CNOT9, CCR4-NOT transcription complex subunit 9 in Gallus gallus

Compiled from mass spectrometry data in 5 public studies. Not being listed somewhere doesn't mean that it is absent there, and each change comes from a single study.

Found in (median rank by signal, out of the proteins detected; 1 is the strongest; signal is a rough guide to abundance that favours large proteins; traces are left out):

- DT40 cells [rank 1100 of 4100 (1 study)]
- brain [rank 2200 of 6300 (1 study)]
- chondrogenic micromass culture [rank 2300 of 5900 (1 study)]
- midbrain [rank 2700 of 5800 (1 study)]
- liver [rank 3300 of 5300 (1 study)]